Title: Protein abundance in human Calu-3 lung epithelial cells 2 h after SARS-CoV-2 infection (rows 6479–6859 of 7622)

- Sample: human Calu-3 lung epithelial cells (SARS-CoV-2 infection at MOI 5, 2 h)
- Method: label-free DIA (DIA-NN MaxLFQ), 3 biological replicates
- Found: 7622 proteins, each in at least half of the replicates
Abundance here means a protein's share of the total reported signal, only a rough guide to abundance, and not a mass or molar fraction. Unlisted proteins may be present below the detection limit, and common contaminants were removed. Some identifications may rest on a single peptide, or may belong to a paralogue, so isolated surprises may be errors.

- NCOA7 Nuclear receptor coactivator 7  6.5 ppm
- APC Adenomatous polyposis coli protein  6.5 ppm
- RUSC1 AP-4 complex accessory subunit RUSC1  6.5 ppm
- CDC34 Ubiquitin-conjugating enzyme E2 R1  6.5 ppm
- CNST Consortin  6.5 ppm
- NECTIN1 Nectin-1  6.5 ppm
- HDAC7 Histone deacetylase 7  6.4 ppm
- CCNB2 G2/mitotic-specific cyclin-B2  6.4 ppm
- MED29 Mediator of RNA polymerase II transcription subunit 29  6.4 ppm
- PLEKHG2 Pleckstrin homology domain-containing family G member 2  6.4 ppm
- RNPC3 RNA-binding region-containing protein 3  6.4 ppm
- PACS2 Phosphofurin acidic cluster sorting protein 2  6.4 ppm
- MAGED1 Melanoma-associated antigen D1  6.4 ppm
- PRKCZ Protein kinase C zeta type  6.4 ppm
- UPK1B Uroplakin-1b  6.4 ppm
- RAVER2 Ribonucleoprotein PTB-binding 2  6.4 ppm
- LARP1B La-related protein 1B  6.4 ppm
- IQCE IQ domain-containing protein E  6.4 ppm
- APH1B Gamma-secretase subunit APH-1B  6.4 ppm
- PLCB4 1-phosphatidylinositol 4,5-bisphosphate phosphodiesterase beta-4  6.4 ppm
- MAP7D3 MAP7 domain-containing protein 3  6.4 ppm
- ELP6 Elongator complex protein 6  6.4 ppm
- NGRN Neugrin  6.3 ppm
- PRKAR1B cAMP-dependent protein kinase type I-beta regulatory subunit  6.3 ppm
- TUBGCP6 Gamma-tubulin complex component 6  6.3 ppm
- SLFN14 Protein SLFN14  6.3 ppm
- ADIPOR1 Adiponectin receptor protein 1  6.3 ppm
- KBTBD11 Kelch repeat and BTB domain-containing protein 11  6.3 ppm
- LRCH3 DISP complex protein LRCH3  6.3 ppm
- POLD4 DNA polymerase delta subunit 4  6.3 ppm
- POLA1 DNA polymerase alpha catalytic subunit  6.3 ppm
- KLHL36 Kelch-like protein 36  6.3 ppm
- KANSL2 KAT8 regulatory NSL complex subunit 2  6.3 ppm
- FLNC Filamin-C  6.3 ppm
- RASEF Ras and EF-hand domain-containing protein  6.3 ppm
- SHROOM2 Protein Shroom2  6.3 ppm
- PDE1C Dual specificity calcium/calmodulin-dependent 3',5'-cyclic nucleotide phosphodiesterase 1C  6.3 ppm
- ING4 Inhibitor of growth protein 4  6.3 ppm
- PPCDC Phosphopantothenoylcysteine decarboxylase  6.3 ppm
- MTHFR Methylenetetrahydrofolate reductase (NADPH)  6.3 ppm
- LZTR1 Leucine-zipper-like transcriptional regulator 1  6.3 ppm
- SMUG1 Single-strand selective monofunctional uracil DNA glycosylase  6.3 ppm
- C6orf120 UPF0669 protein C6orf120  6.3 ppm
- GDPGP1 GDP-D-glucose phosphorylase 1  6.3 ppm
- TANC2 Protein TANC2  6.3 ppm
- CALCOCO2 Calcium-binding and coiled-coil domain-containing protein 2  6.3 ppm
- ZNF143 Zinc finger protein 143  6.3 ppm
- HS6ST2 Heparan-sulfate 6-O-sulfotransferase 2  6.2 ppm
- SLC35A3 UDP-N-acetylglucosamine transporter  6.2 ppm
- POP7 Ribonuclease P protein subunit p20  6.2 ppm
- PNMA1 Paraneoplastic antigen Ma1  6.2 ppm
- CDCA3 Cell division cycle-associated protein 3  6.2 ppm
- MKRN1 E3 ubiquitin-protein ligase makorin-1  6.2 ppm
- ESRRA Steroid hormone receptor ERR1  6.2 ppm
- F9 Coagulation factor IX  6.2 ppm
- TRAPPC10 Trafficking protein particle complex subunit 10  6.2 ppm
- DROSHA Ribonuclease 3  6.2 ppm
- GAS2L3 GAS2-like protein 3  6.2 ppm
- NMUR2 Neuromedin-U receptor 2  6.2 ppm
- KLF3 Krueppel-like factor 3  6.2 ppm
- LYRM4 LYR motif-containing protein 4  6.2 ppm
- CIZ1 Cip1-interacting zinc finger protein  6.2 ppm
- OXNAD1 Oxidoreductase NAD-binding domain-containing protein 1  6.2 ppm
- NFKBIL1 NF-kappa-B inhibitor-like protein 1  6.2 ppm
- CIT Citron Rho-interacting kinase  6.2 ppm
- SLC34A2 Sodium-dependent phosphate transport protein 2B  6.2 ppm
- SNAPIN SNARE-associated protein Snapin  6.2 ppm
- ST6GALNAC1 Alpha-N-acetylgalactosaminide alpha-2,6-sialyltransferase 1  6.2 ppm
- SLC16A5 Monocarboxylate transporter 6  6.2 ppm
- NR1H3 Oxysterols receptor LXR-alpha  6.2 ppm
- LPIN3 Phosphatidate phosphatase LPIN3  6.2 ppm
- VASN Vasorin  6.2 ppm
- NAXD ATP-dependent (S)-NAD(P)H-hydrate dehydratase  6.2 ppm
- ATRIP ATR-interacting protein  6.1 ppm
- SLC9A1 Sodium/hydrogen exchanger 1  6.1 ppm
- TMTC2 Protein O-mannosyl-transferase TMTC2  6.1 ppm
- NCS1 Neuronal calcium sensor 1  6.1 ppm
- SLCO4A1 Solute carrier organic anion transporter family member 4A1  6.1 ppm
- GPATCH2 G patch domain-containing protein 2  6.1 ppm
- HOMEZ Homeobox and leucine zipper protein Homez  6.1 ppm
- TWNK Twinkle mtDNA helicase  6.1 ppm
- DUSP10 Dual specificity protein phosphatase 10  6.1 ppm
- CHAF1A Chromatin assembly factor 1 subunit A  6.1 ppm
- WIF1 Wnt inhibitory factor 1  6.1 ppm
- PHLPP1 PH domain leucine-rich repeat-containing protein phosphatase 1  6.1 ppm
- ULBP2 UL16-binding protein 2  6.1 ppm
- SP3 Transcription factor Sp3  6 ppm
- MMADHC Cobalamin trafficking protein CblD  6 ppm
- ARRB1 Beta-arrestin-1  6 ppm
- WDR91 WD repeat-containing protein 91  6 ppm
- DUSP4 Dual specificity protein phosphatase 4  6 ppm
- ZNF524 Zinc finger protein 524  6 ppm
- SPINDOC Spindlin interactor and repressor of chromatin-binding protein  6 ppm
- COL10A1 Collagen alpha-1(X) chain  6 ppm
- CCNT1 Cyclin-T1  6 ppm
- ZDHHC4 Palmitoyltransferase ZDHHC4  6 ppm
- RC3H1 Roquin-1  6 ppm
- MED7 Mediator of RNA polymerase II transcription subunit 7  6 ppm
- ARL15 ADP-ribosylation factor-like protein 15  6 ppm
- WDR41 WD repeat-containing protein 41  6 ppm
- TXNDC11 Thioredoxin domain-containing protein 11  6 ppm
- AIRIM AFG2-interacting ribosome maturation factor  6 ppm
- INTS15 Integrator complex subunit 15  6 ppm
- PTOV1 Prostate tumor-overexpressed gene 1 protein  6 ppm
- MAP3K2 Mitogen-activated protein kinase kinase kinase 2  5.9 ppm
- KIF15 Kinesin-like protein KIF15  5.9 ppm
- FBXW11 F-box/WD repeat-containing protein 11  5.9 ppm
- HYCC1 Hyccin  5.9 ppm
- IDUA Alpha-L-iduronidase  5.9 ppm
- TADA2B Transcriptional adapter 2-beta  5.9 ppm
- KATNB1 Katanin p80 WD40 repeat-containing subunit B1  5.9 ppm
- IFT140 Intraflagellar transport protein 140 homolog  5.9 ppm
- FKBP7 Peptidyl-prolyl cis-trans isomerase FKBP7  5.9 ppm
- TRPV4 Transient receptor potential cation channel subfamily V member 4  5.9 ppm
- PABPC4L Polyadenylate-binding protein 4-like  5.9 ppm
- RERE Arginine-glutamic acid dipeptide repeats protein  5.9 ppm
- COMMD6 COMM domain-containing protein 6  5.9 ppm
- TXNIP Thioredoxin-interacting protein  5.9 ppm
- CFI Complement factor I  5.9 ppm
- PRPF18 Pre-mRNA-splicing factor 18  5.9 ppm
- CHST3 Carbohydrate sulfotransferase 3  5.9 ppm
- FKBP14 Peptidyl-prolyl cis-trans isomerase FKBP14  5.9 ppm
- RSPRY1 RING finger and SPRY domain-containing protein 1  5.9 ppm
- ZDHHC7 Palmitoyltransferase ZDHHC7  5.9 ppm
- MTRF1 Peptide chain release factor 1, mitochondrial  5.9 ppm
- ALG9 Alpha-1,2-mannosyltransferase ALG9  5.9 ppm
- ANKRD11 Ankyrin repeat domain-containing protein 11  5.9 ppm
- TPST2 Protein-tyrosine sulfotransferase 2  5.9 ppm
- RAD18 E3 ubiquitin-protein ligase RAD18  5.9 ppm
- ASH1L Histone-lysine N-methyltransferase ASH1L  5.9 ppm
- NSUN3 tRNA (cytosine(34)-C(5))-methyltransferase, mitochondrial  5.9 ppm
- ARMCX5 Armadillo repeat-containing X-linked protein 5  5.9 ppm
- FGFR1OP2 FGFR1 oncogene partner 2  5.9 ppm
- ZFP64 Zinc finger protein 64  5.9 ppm
- AP4E1 AP-4 complex subunit epsilon-1  5.9 ppm
- TARS3 Threonine--tRNA ligase 2, cytoplasmic  5.8 ppm
- PYURF Protein preY, mitochondrial  5.8 ppm
- CUEDC2 CUE domain-containing protein 2  5.8 ppm
- SLC7A6 Y+L amino acid transporter 2  5.8 ppm
- LIMK2 LIM domain kinase 2  5.8 ppm
- LENG9 Leukocyte receptor cluster member 9  5.8 ppm
- HLA-DMA HLA class II histocompatibility antigen, DM alpha chain  5.8 ppm
- METTL21A Protein N-lysine methyltransferase METTL21A  5.8 ppm
- CHST14 Carbohydrate sulfotransferase 14  5.8 ppm
- PIPSL Putative PIP5K1A and PSMD4-like protein  5.8 ppm
- CYP1B1 Cytochrome P450 1B1  5.8 ppm
- GDPD3 Lysophospholipase D GDPD3  5.8 ppm
- ARID2 AT-rich interactive domain-containing protein 2  5.8 ppm
- SHROOM1 Protein Shroom1  5.8 ppm
- IFT20 Intraflagellar transport protein 20 homolog  5.8 ppm
- ZNF292 Zinc finger protein 292  5.8 ppm
- HGSNAT Heparan-alpha-glucosaminide N-acetyltransferase  5.8 ppm
- RIOK1 Serine/threonine-protein kinase RIO1  5.8 ppm
- LRIF1 Ligand-dependent nuclear receptor-interacting factor 1  5.8 ppm
- PAN3 PAN2-PAN3 deadenylation complex subunit PAN3  5.8 ppm
- TOB1 Protein Tob1  5.8 ppm
- SDHAF2 Succinate dehydrogenase assembly factor 2, mitochondrial  5.7 ppm
- CHCHD1 Small ribosomal subunit protein mS37  5.7 ppm
- KIAA0930 Uncharacterized protein KIAA0930  5.7 ppm
- METTL8 Methyltransferase-like protein  5.7 ppm
- TCIRG1 V-type proton ATPase 116 kDa subunit a 3  5.7 ppm
- RMDN2 Regulator of microtubule dynamics protein 2  5.7 ppm
- RAB11FIP4 Rab11 family-interacting protein 4  5.7 ppm
- LRG1 Leucine-rich alpha-2-glycoprotein  5.7 ppm
- STXBP1 Syntaxin-binding protein 1  5.7 ppm
- FAAH Fatty-acid amide hydrolase 1  5.7 ppm
- PIK3C2B Phosphatidylinositol 4-phosphate 3-kinase C2 domain-containing subunit beta  5.7 ppm
- YBEY Endoribonuclease YbeY  5.7 ppm
- TRAF3IP2 E3 ubiquitin ligase TRAF3IP2  5.7 ppm
- DPAGT1 UDP-N-acetylglucosamine--dolichyl-phosphate N-acetylglucosaminephosphotransferase  5.7 ppm
- PON3 Serum paraoxonase/lactonase 3  5.7 ppm
- ZBTB9 Zinc finger and BTB domain-containing protein 9  5.7 ppm
- ZNF516 Zinc finger protein 516  5.7 ppm
- LDLRAP1 Low density lipoprotein receptor adapter protein 1  5.7 ppm
- CYP2J2 Cytochrome P450 2J2  5.7 ppm
- ATP11C Phospholipid-transporting ATPase IG  5.7 ppm
- CRTC1 CREB-regulated transcription coactivator 1  5.7 ppm
- BLTP2 Bridge-like lipid transfer protein family member 2  5.7 ppm
- ACVR1 Activin receptor type-1  5.7 ppm
- NUMBL Numb-like protein  5.7 ppm
- DGCR8 Microprocessor complex subunit DGCR8  5.7 ppm
- ZNF629 Zinc finger protein 629  5.7 ppm
- CDC26 Anaphase-promoting complex subunit CDC26  5.7 ppm
- UTP23 rRNA-processing protein UTP23 homolog  5.6 ppm
- PTX3 Pentraxin-related protein PTX3  5.6 ppm
- MID1IP1 Mid1-interacting protein 1  5.6 ppm
- ASF1B Histone chaperone ASF1B  5.6 ppm
- KDM5B Lysine-specific demethylase 5B  5.6 ppm
- PLEKHB2 Pleckstrin homology domain-containing family B member 2  5.6 ppm
- MAFG Transcription factor MafG  5.6 ppm
- GTPBP3 5-taurinomethyluridine-[tRNA] synthase subunit GTPB3, mitochondrial  5.6 ppm
- CENPU Centromere protein U  5.6 ppm
- RNF169 E3 ubiquitin-protein ligase RNF169  5.6 ppm
- MITF Microphthalmia-associated transcription factor  5.6 ppm
- AKAP10 A-kinase anchor protein 10, mitochondrial  5.6 ppm
- CDCA7L Cell division cycle-associated 7-like protein  5.6 ppm
- HDAC8 Histone deacetylase 8  5.6 ppm
- SKA3 Spindle and kinetochore-associated protein 3  5.6 ppm
- KIF18B Kinesin-like protein KIF18B  5.6 ppm
- FUNDC1 FUN14 domain-containing protein 1  5.6 ppm
- DAAM1 Disheveled-associated activator of morphogenesis 1  5.6 ppm
- BCL7B B-cell CLL/lymphoma 7 protein family member B  5.6 ppm
- ABTB2 Ankyrin repeat and BTB/POZ domain-containing protein 2  5.6 ppm
- TEPSIN AP-4 complex accessory subunit Tepsin  5.6 ppm
- ETV3 ETS translocation variant 3  5.6 ppm
- SGMS1 Phosphatidylcholine:ceramide cholinephosphotransferase 1  5.6 ppm
- RILPL1 RILP-like protein 1  5.5 ppm
- SRCIN1 SRC kinase signaling inhibitor 1  5.5 ppm
- PLXNB1 Plexin-B1  5.5 ppm
- GTSE1 G2 and S phase-expressed protein 1  5.5 ppm
- CLASRP CLK4-associating serine/arginine rich protein  5.5 ppm
- MTRF1L Peptide chain release factor 1-like, mitochondrial  5.5 ppm
- PLEKHA4 Pleckstrin homology domain-containing family A member 4  5.5 ppm
- DHX58 ATP-dependent RNA helicase DHX58  5.5 ppm
- RANGRF Ran guanine nucleotide release factor  5.5 ppm
- STXBP5 Syntaxin-binding protein 5  5.5 ppm
- PODXL Podocalyxin  5.5 ppm
- YDJC Carbohydrate deacetylase  5.5 ppm
- FZD6 Frizzled-6  5.5 ppm
- BRMS1L Breast cancer metastasis-suppressor 1-like protein  5.5 ppm
- SMG6 Telomerase-binding protein EST1A  5.5 ppm
- NEIL2 Endonuclease 8-like 2  5.5 ppm
- SLC15A4 Solute carrier family 15 member 4  5.5 ppm
- CERS5 Ceramide synthase 5  5.5 ppm
- CRACDL CRACD-like protein  5.4 ppm
- INPP5K Inositol polyphosphate 5-phosphatase K  5.4 ppm
- GDE1 Glycerophosphodiester phosphodiesterase 1  5.4 ppm
- CPNE7 Copine-7  5.4 ppm
- ZNF800 Zinc finger protein 800  5.4 ppm
- INTS12 Integrator complex subunit 12  5.4 ppm
- SREBF2 Sterol regulatory element-binding protein 2  5.4 ppm
- LSM5 U6 snRNA-associated Sm-like protein LSm5  5.4 ppm
- POMP Proteasome maturation protein  5.4 ppm
- HAUS1 HAUS augmin-like complex subunit 1  5.4 ppm
- CPEB4 Cytoplasmic polyadenylation element-binding protein 4  5.4 ppm
- FICD Protein adenylyltransferase FICD  5.4 ppm
- NMNAT3 Nicotinamide/nicotinic acid mononucleotide adenylyltransferase 3  5.4 ppm
- SP2 Transcription factor Sp2  5.4 ppm
- TMEM222 Transmembrane protein 222  5.4 ppm
- AKT3 RAC-gamma serine/threonine-protein kinase  5.4 ppm
- ARL14 ADP-ribosylation factor-like protein 14  5.4 ppm
- ASXL2 Putative Polycomb group protein ASXL2  5.4 ppm
- CGREF1 Cell growth regulator with EF hand domain protein 1  5.4 ppm
- NMRK1 Nicotinamide riboside kinase 1  5.4 ppm
- ENY2 Transcription and mRNA export factor ENY2  5.3 ppm
- ARNT Aryl hydrocarbon receptor nuclear translocator  5.3 ppm
- TMEM50A Transmembrane protein 50A  5.3 ppm
- KIAA0513 Uncharacterized protein KIAA0513  5.3 ppm
- C19orf25 UPF0449 protein C19orf25  5.3 ppm
- CD109 CD109 antigen  5.3 ppm
- TATDN3 Deoxyribonuclease TATDN3  5.3 ppm
- GSDMA Gasdermin-A  5.3 ppm
- BASP1 Brain acid soluble protein 1  5.3 ppm
- PIGM GPI alpha-1,4-mannosyltransferase I, catalytic subunit  5.3 ppm
- AJUBA LIM domain-containing protein ajuba  5.3 ppm
- HLA-DMB HLA class II histocompatibility antigen, DM beta chain  5.3 ppm
- CCDC88A Girdin  5.3 ppm
- SLC25A35 Solute carrier family 25 member 35  5.3 ppm
- ELAC1 Zinc phosphodiesterase ELAC protein 1  5.3 ppm
- RSAD1 Radical S-adenosyl methionine domain-containing protein 1, mitochondrial  5.3 ppm
- PPP3CC Serine/threonine-protein phosphatase 2B catalytic subunit gamma isoform  5.3 ppm
- HLA-DPA1 HLA class II histocompatibility antigen, DP alpha 1 chain  5.3 ppm
- EPG5 Ectopic P granules protein 5 homolog  5.3 ppm
- EEF1AKMT2 EEF1A lysine methyltransferase 2  5.3 ppm
- TMEM186 Transmembrane protein 186  5.2 ppm
- ZBTB11 Zinc finger and BTB domain-containing protein 11  5.2 ppm
- P3H2 Prolyl 3-hydroxylase 2  5.2 ppm
- CPTP Ceramide-1-phosphate transfer protein  5.2 ppm
- UBN1 Ubinuclein-1  5.2 ppm
- ZNF280C Zinc finger protein 280C  5.2 ppm
- SMPD1 Sphingomyelin phosphodiesterase  5.2 ppm
- PPDPF Pancreatic progenitor cell differentiation and proliferation factor  5.2 ppm
- TNFSF10 Tumor necrosis factor ligand superfamily member 10  5.2 ppm
- GUCY1A1 Guanylate cyclase soluble subunit alpha-1  5.2 ppm
- FAM221A Protein FAM221A  5.2 ppm
- ETS1 Protein C-ets-1  5.2 ppm
- PPP1R9A Neurabin-1  5.2 ppm
- MCRS1 Microspherule protein 1  5.2 ppm
- UNC13B Protein unc-13 homolog B  5.2 ppm
- METTL18 Histidine protein methyltransferase 1 homolog  5.2 ppm
- R3HDM4 R3H domain-containing protein 4  5.2 ppm
- USP6NL USP6 N-terminal-like protein  5.2 ppm
- INO80 Chromatin-remodeling ATPase INO80  5.2 ppm
- PKMYT1 Membrane-associated tyrosine- and threonine-specific cdc2-inhibitory kinase  5.2 ppm
- ATF7 Cyclic AMP-dependent transcription factor ATF-7  5.2 ppm
- NDUFC1 NADH dehydrogenase [ubiquinone] 1 subunit C1, mitochondrial  5.2 ppm
- SETD2 Histone-lysine N-methyltransferase SETD2  5.2 ppm
- INTS2 Integrator complex subunit 2  5.2 ppm
- SS18 Protein SSXT  5.2 ppm
- BLM RecQ-like DNA helicase BLM  5.2 ppm
- FLCN Folliculin  5.2 ppm
- THEMIS2 Protein THEMIS2  5.2 ppm
- COL6A3 Collagen alpha-3(VI) chain  5.2 ppm
- AMOTL2 Angiomotin-like protein 2  5.1 ppm
- MFSD5 Molybdate-anion transporter  5.1 ppm
- SEMA3C Semaphorin-3C  5.1 ppm
- YOD1 Ubiquitin thioesterase OTU1  5.1 ppm
- PUSL1 tRNA pseudouridine synthase-like 1  5.1 ppm
- KLHL25 Kelch-like protein 25  5.1 ppm
- CRB3 Protein crumbs homolog 3  5.1 ppm
- PIGQ Phosphatidylinositol N-acetylglucosaminyltransferase subunit Q  5.1 ppm
- GBP3 Guanylate-binding protein 3  5.1 ppm
- PPFIA2 Liprin-alpha-2  5.1 ppm
- EPHB2 Ephrin type-B receptor 2  5.1 ppm
- TANGO6 Transport and Golgi organization protein 6 homolog  5.1 ppm
- ALS2 Alsin  5.1 ppm
- AMMECR1 Nuclear protein AMMECR1  5.1 ppm
- WDR83 WD repeat domain-containing protein 83  5.1 ppm
- SLC2A10 Solute carrier family 2, facilitated glucose transporter member 10  5.1 ppm
- EEIG1 Early estrogen-induced gene 1 protein  5.1 ppm
- FOXJ2 Forkhead box protein J2  5.1 ppm
- ANKRD50 Ankyrin repeat domain-containing protein 50  5.1 ppm
- MEST Mesoderm-specific transcript homolog protein  5.1 ppm
- CLDND1 Claudin domain-containing protein 1  5.1 ppm
- RAP1GAP2 Rap1 GTPase-activating protein 2  5.1 ppm
- ZNF574 Zinc finger protein 574  5 ppm
- RAD9A Cell cycle checkpoint control protein RAD9A  5 ppm
- GNPTAB N-acetylglucosamine-1-phosphotransferase subunits alpha/beta  5 ppm
- B3GNT2 N-acetyllactosaminide beta-1,3-N-acetylglucosaminyltransferase 2  5 ppm
- IFT74 Intraflagellar transport protein 74 homolog  5 ppm
- PPP2R2D Serine/threonine-protein phosphatase 2A 55 kDa regulatory subunit B delta isoform  5 ppm
- NAV1 Neuron navigator 1  5 ppm
- PUS7L Pseudouridylate synthase PUS7L  5 ppm
- TMC6 Transmembrane channel-like protein 6  5 ppm
- DTNA Dystrobrevin alpha  5 ppm
- FBRS Probable fibrosin-1  5 ppm
- C15orf39 Uncharacterized protein C15orf39  5 ppm
- CDKL5 Cyclin-dependent kinase-like 5  5 ppm
- INTS8 Integrator complex subunit 8  5 ppm
- TMEM184B Transmembrane protein 184B  5 ppm
- ALKBH3 Alpha-ketoglutarate-dependent dioxygenase alkB homolog 3  5 ppm
- KCTD12 BTB/POZ domain-containing protein KCTD12  5 ppm
- SEC14L1 SEC14-like protein 1  5 ppm
- FXN Frataxin, mitochondrial  5 ppm
- CTDSPL2 CTD small phosphatase-like protein 2  5 ppm
- IGSF8 Immunoglobulin superfamily member 8  5 ppm
- ARHGAP23 Rho GTPase-activating protein 23  5 ppm
- PLSCR3 Phospholipid scramblase 3  5 ppm
- MPDZ Multiple PDZ domain protein  5 ppm
- IL6ST Interleukin-6 receptor subunit beta  5 ppm
- RASSF3 Ras association domain-containing protein 3  4.9 ppm
- LRCH4 Leucine-rich repeat and calponin homology domain-containing protein 4  4.9 ppm
- STC1 Stanniocalcin-1  4.9 ppm
- SIAE Sialate O-acetylesterase  4.9 ppm
- NFAT5 Nuclear factor of activated T-cells 5  4.9 ppm
- LIPT2 Octanoyl-[acyl-carrier-protein]:protein N-octanoyltransferase LIPT2, mitochondrial  4.9 ppm
- NHSL1 NHS-like protein 1  4.9 ppm
- BBS2 BBSome complex member BBS2  4.9 ppm
- VGLL4 Transcription cofactor vestigial-like protein 4  4.9 ppm
- TMEM120B Transmembrane protein 120B  4.9 ppm
- MGA MAX gene-associated protein  4.9 ppm
- CUL9 Cullin-9  4.9 ppm
- BANP Protein BANP  4.9 ppm
- KAT6A Histone acetyltransferase KAT6A  4.9 ppm
- TAB3 TGF-beta-activated kinase 1 and MAP3K7-binding protein 3  4.9 ppm
- BTBD2 BTB/POZ domain-containing protein 2  4.9 ppm
- NAF1 H/ACA ribonucleoprotein complex non-core subunit NAF1  4.9 ppm
- CDK10 Cyclin-dependent kinase 10  4.9 ppm
- DFFB DNA fragmentation factor subunit beta  4.9 ppm
- SSNA1 Microtubule nucleation factor SSNA1  4.9 ppm
- ZFAND1 AN1-type zinc finger protein 1  4.9 ppm
- TMEM101 Transmembrane protein 101  4.9 ppm
- CBX4 E3 SUMO-protein ligase CBX4  4.9 ppm
- KCTD3 BTB/POZ domain-containing protein KCTD3  4.9 ppm
- USH1C Harmonin  4.8 ppm
- MYL6B Myosin light chain 6B  4.8 ppm
- CGNL1 Cingulin-like protein 1  4.8 ppm
- TNK1 Non-receptor tyrosine-protein kinase TNK1  4.8 ppm
- IL17RA Interleukin-17 receptor A  4.8 ppm
- RGL3 Ral guanine nucleotide dissociation stimulator-like 3  4.8 ppm
- AP5Z1 AP-5 complex subunit zeta-1  4.8 ppm
- ALKBH2 DNA oxidative demethylase ALKBH2  4.8 ppm
- SLC29A2 Equilibrative nucleoside transporter 2  4.8 ppm
- MYO18B Unconventional myosin-XVIIIb  4.8 ppm
- GPR180 Integral membrane protein GPR180  4.8 ppm
- PDK2 [Pyruvate dehydrogenase (acetyl-transferring)] kinase isozyme 2, mitochondrial  4.8 ppm
- BMPR2 Bone morphogenetic protein receptor type-2  4.8 ppm
- MANEAL Glycoprotein endo-alpha-1,2-mannosidase-like protein  4.8 ppm
- ZDHHC14 Palmitoyltransferase ZDHHC14  4.8 ppm
- USP54 Ubiquitin carboxyl-terminal hydrolase 54  4.8 ppm
- WDR35 WD repeat-containing protein 35  4.8 ppm